## PLEOSDRAFT_1055486 – Charged multivesicular body protein 5, Pleurotus ostreatus

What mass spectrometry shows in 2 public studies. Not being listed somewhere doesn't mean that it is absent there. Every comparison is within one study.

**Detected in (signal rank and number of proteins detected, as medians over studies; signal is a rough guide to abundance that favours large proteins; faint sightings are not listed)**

- cultured cells — #1900 of 3500 (2 studies, 1500 to 2300)

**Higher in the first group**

- Pleurotus ostreatus mycelium grown in submerged culture | xylose only vs glucose only as carbon source | 1.9× (n=2)
- Pleurotus ostreatus mycelium grown in submerged culture | 70% glucose/30% xylose vs glucose only as carbon source | 1.5× (n=2)
- Pleurotus ostreatus mycelium grown in submerged culture | 30% glucose/70% xylose vs glucose only as carbon source | 1.9× (n=2)